Title: Homo sapiens RSAD2 (S-adenosylmethionine-dependent nucleotide dehydratase RSAD2)

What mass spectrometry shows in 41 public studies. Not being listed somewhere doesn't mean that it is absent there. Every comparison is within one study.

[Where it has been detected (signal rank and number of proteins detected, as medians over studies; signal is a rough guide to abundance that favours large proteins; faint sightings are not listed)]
• THP-1 cells (Homo sapiens with Mycobacterium marinum)	#460 of 3100 (1 study)
• monocyte-derived macrophages	#810 of 3700 (4 studies, 590 to 1000)
• HFF-1 cells (Homo sapiens with Human betaherpesvirus 5)	#2600 of 5100 (1 study)
• DKFZ-BT40 cells	#2900 of 5600 (1 study)
• N/TERT-1 keratinocytes	#3300 of 6900 (1 study)
• tumor pericytes	#3100 of 5600 (1 study)
• DKFZ-BT66 cells	#3400 of 5700 (1 study)
• iPSC-derived macrophages	#4000 of 7200 (2 studies, 2100 to 5800)
• SW1990 cells	#4100 of 7000 (1 study)
• A549 cells	#4200 of 6800 (2 studies, 4100 to 4300)
• KG-1a cells	#4000 of 6000 (1 study)
• umbilical vein endothelial cells	#4300 of 6700 (1 study)
• KBM-7 cells	#4900 of 7500 (1 study)
• HFFF-TERT fibroblasts (Homo sapiens with human cytomegalovirus)	#5000 of 7300 (1 study)

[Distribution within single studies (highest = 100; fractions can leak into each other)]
• BT-549 cells 100, HCC1187 cells 58, HCC70 cells 56, HCC1569 cells 52, down to MCF7 cells 24
• TALL-104 cells 100, PEER cells 78, CCRF-HSB-2 cells 31, BE-13 cells 28, down to KARPAS-45 cells 4

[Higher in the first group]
• NS1 G184R vs NS1 G184 virus (F103/M106 background) — human A549 cells — quantified only in FM G184R (n=6)
• NS1 G184R vs NS1 G184 virus (dsRNA-binding mutant, F103/M106 background) — human A549 cells — quantified only in dsRBD mutant FM G184R (n=6)
• influenza A virus infection (18 h) vs mock — human A549 cells — 41-fold (n=3)
• IFN-beta deltaS13 10x vs mock — human A549 lung epithelial cells carrying an ISG15-promoter Renilla reporter (AIR cells) — quantified only in dS13 IFNb 10x (n=3)
• nsp15 H235A EndoU mutant vs wild-type SARS-CoV-2 (72 h) — human stem cell-derived lung alveolar type II epithelial cells — 3.7-fold (n=3)
• nsp15 K290A EndoU mutant vs wild-type SARS-CoV-2 (72 h) — human stem cell-derived lung alveolar type II epithelial cells — 4.9-fold (n=3)
• RS-35d (20 µM, 24 h) vs DMSO vehicle — human BxPC-3 pancreatic ductal adenocarcinoma cells — quantified only in RS-35d (n=3)
• ancestral SARS-CoV-2 (3 days) vs UV-inactivated ancestral virus — human Calu-3 lung adenocarcinoma cells — 3.4-fold (n=3)
• ancestral SARS-CoV-2 (3 days) vs not infected — human Calu-3 lung adenocarcinoma cells — 3.1-fold (n=3)
• alpha variant SARS-CoV-2 (3 days) vs not infected — human Calu-3 lung adenocarcinoma cells — 3.2-fold (n=3)
• ancestral SARS-CoV-2 (7 days) vs UV-inactivated ancestral virus — human Calu-3 lung adenocarcinoma cells — 1.4-fold (n=3); this study has 2 more such comparisons
• 100 U interferon-beta vs vehicle at time point 6 — primary human CD4 T cells — 13-fold (n=4)
• 1000 U interferon-beta vs vehicle at time point 6 — primary human CD4 T cells — 13-fold (n=4)
• orthochromatic stage vs polychromatophilic stage — FACS-sorted erythroid cells from in vitro differentiation of human CD34+ hematopoietic stem and progenitor cells — 12-fold (n=4)
• HSV-1 infection 36 h vs 0 h — human gingival fibroblasts cultured in vitro — 6.5-fold (n=3)
• HSV-1 infection 48 h vs 0 h — human gingival fibroblasts cultured in vitro — 6.4-fold (n=3)
• HSV-1 infection 72 h vs 0 h — human gingival fibroblasts cultured in vitro — 6.4-fold (n=3)
• USP18 knockout vs wild type, both treated with IFN — human HAP1 cells — quantified only in KO + IFN (n=3)
• IFNα2a vs untreated, in USP18 knockout — human HAP1 cells — quantified only in KO + IFN (n=3)
• HCMV infection (48 h) vs mock, in wild-type cells — human HFF-1 foreskin fibroblasts — quantified only in WT HCMV 48h (n=4)
• HCMV infection (48 h) vs mock, in ZAP knockout cells — human HFF-1 foreskin fibroblasts — quantified only in KO HCMV 48h (n=4)
• LPS (6 h) vs unstimulated — human iPSC-derived macrophages (KOLF2 line) differentiated in culture — 7.1-fold (n=3)
• erdafitinib-resistant vs parental — human JMSU1 bladder cancer cells — quantified only in resistant (n=3)
• M1 polarization (LPS + IFN-gamma) vs M2 polarization (IL-4 + IL-13) — in vitro polarized macrophages derived from blood monocytes of healthy donors — quantified only in M1 macrophages (n=3)
• metformin vs no metformin, both with IFN-gamma — human monocyte-derived macrophages — 1.5-fold (n=8)
• IFN-γ (24 h) vs no IFN-γ, both with negative control siRNA — human NCI-H1944 lung adenocarcinoma cells — 1.5-fold (n=3)
• IFN-γ (48 h) vs no IFN-γ, both with negative control siRNA — human NCI-H1944 lung adenocarcinoma cells — 1.8-fold (n=3)
• IFN-γ (24 h) vs no IFN-γ, both with PTP4A1 siRNA — human NCI-H1944 lung adenocarcinoma cells — 1.6-fold (n=3)
• IFN-γ (48 h) vs no IFN-γ, both with PTP4A1 siRNA — human NCI-H1944 lung adenocarcinoma cells — 1.8-fold (n=3)
• 40 nM bis-HTE-dd-cGAMP for 18 h vs untreated — human THP-1 monocytic cells — quantified only in bis-HTE-dd-cGAMP (n=4)
• MVA infection (12 h) vs mock-infected (12 h) — PMA-differentiated human THP-1 macrophages — 3.8-fold (n=2)
• MVA infection with cytosine arabinoside (12 h) vs mock-infected (12 h) — PMA-differentiated human THP-1 macrophages — 4.7-fold (n=2)
• heat-inactivated MVA (12 h) vs mock-infected (12 h) — PMA-differentiated human THP-1 macrophages — 110-fold (n=2)
• LPS + IFNγ (48 h) vs PBS control — PMA-differentiated human THP-1 macrophages — 12-fold (n=4)

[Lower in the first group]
• iPSC 201B7 vs parental dermal fibroblasts — human induced pluripotent stem cells 201B7 vs human dermal fibroblasts HDF1388 in culture — quantified only in Fibroblasts (n=3)
• M2a (M-CSF, then IL-4 and IL-13) vs M1 (GM-CSF, then LPS and IFN-γ) — primary human monocyte-derived macrophages differentiated in vitro from blood CD14+ monocytes — quantified only in M1 (n=4)
• 2-bromopalmitate vs DMSO vehicle — PMA-differentiated human THP-1 macrophages stimulated with LPS and IFNγ for 3 h — 3.2-fold (n=3)
• TBXT-inhibiting DARPin D4 vs control DARPin E3_5, both with non-targeting sgRNA — human UM-Chor1 chordoma cells expressing Cas9 — 3.9-fold (n=3)
• TBXT-inhibiting DARPin D4 vs control DARPin E3_5, both with IGFBP3 knockout — human UM-Chor1 chordoma cells expressing Cas9 — 3.6-fold (n=3)

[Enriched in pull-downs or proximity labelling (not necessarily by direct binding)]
• 673A-Ald probe pull-down vs DMSO no-probe control — streptavidin pull-downs from human cells with doxycycline-induced NRAS Q61R expression after 14 days of senescence induction — 2.7-fold (n=4)
• 673A-MA probe pull-down vs DMSO no-probe control — streptavidin pull-downs from human cells with doxycycline-induced NRAS Q61R expression after 14 days of senescence induction — 12-fold (n=4)

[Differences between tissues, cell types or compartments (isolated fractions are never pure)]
• FOXJ1-positive vs FOXJ1-negative epithelium — laser-microdissected epithelial cells from human fallopian tube lesions and high-grade serous carcinoma — 3.3-fold lower (n=25)

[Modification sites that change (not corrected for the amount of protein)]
• K48 GlyGly(K) remnant of ubiquitin and ISG15 conjugation (Q8WXG1): ISG15 knockdown vs control — lipid droplets isolated from oleic acid-treated, Mycobacterium tuberculosis-infected human THP-1 macrophages — 2.2-fold higher (n=3)